== Histone H2A.Z-specific chaperone CHZ1 (CHZ1), Saccharomyces cerevisiae [P40019] ==

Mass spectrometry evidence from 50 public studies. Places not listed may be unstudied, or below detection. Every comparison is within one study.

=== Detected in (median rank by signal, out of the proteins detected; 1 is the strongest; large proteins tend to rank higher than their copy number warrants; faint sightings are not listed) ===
  colonies [no. 620 of 2500 (1 study)]
  cultured cells [no. 1300 of 3500 (42 studies, middle half 880 to 1800)]
  meiotic cells [no. 1500 of 2600 (1 study)]

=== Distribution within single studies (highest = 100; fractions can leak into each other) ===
  fractions of cultured cells: whole 100, crude membranes 9, carbonate-washed membranes 9
  fractions of cultured cells: 50 kDa filter retentate 100, 30 kDa filter retentate 91, 100 kDa filter retentate 31
  fractions of cultured cells: cytosol 100, 6,000 g pellet 11, 3,000 g pellet 10, 24,000 g pellet 10, down to 1,000 g pellet 7

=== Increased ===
  tunicamycin (4 h) vs untreated, in rpn4 deletion cells [wild-type Saccharomyces cerevisiae cells grown in SCD medium]: 1.6× (n=4)
  nitrogen limitation (C/N 50) vs carbon limitation [Saccharomyces cerevisiae chemostat cultures at dilution rate 0.2 per hour]: 1.9× (n=2)
  desiccated and rehydrated soluble fraction vs total lysate [clarified lysate of Saccharomyces cerevisiae BY4742 cells from log-phase culture]: 2× (n=3)
  FAS2 promoter and 5' UTR swap vs wild type [baker's yeast cells]: 1.5× (n=4)
  oleate vs glucose as carbon source [whole cells of Saccharomyces cerevisiae strain BY4741]: 1.5× (n=4)
  prior heat shock vs no heat shock, 1 h glucose starvation [haploid Saccharomyces cerevisiae cells grown in SCD medium]: 2× (n=4)

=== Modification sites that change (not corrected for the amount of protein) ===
  S25 phosphorylation (P40019): rapamycin for 1 h vs untreated, in npr1 deletion cells [Saccharomyces cerevisiae cells grown in synthetic dextrose complete medium]: 2.7× higher (n=3)
  S25 phosphorylation (P40019): nitrogen starvation vs exponential growth, wild type [Saccharomyces cerevisiae wild-type cells grown in synthetic dextrose complete medium]: 1.8× higher (n=6)
  S25 phosphorylation (P40019): starvation vs exponential growth [Saccharomyces cerevisiae BY4741 cells]: 7.4× higher (n=2)
  S68 phosphorylation (P40019): starvation vs exponential growth [Saccharomyces cerevisiae BY4741 cells]: 5× lower (n=2)
  S70 phosphorylation (P40019): nitrogen starvation vs exponential growth, wild type [Saccharomyces cerevisiae wild-type cells grown in synthetic dextrose complete medium]: 2.7× lower (n=6)
  S70 phosphorylation (P40019): starvation vs exponential growth [Saccharomyces cerevisiae BY4741 cells]: 13× lower (n=2)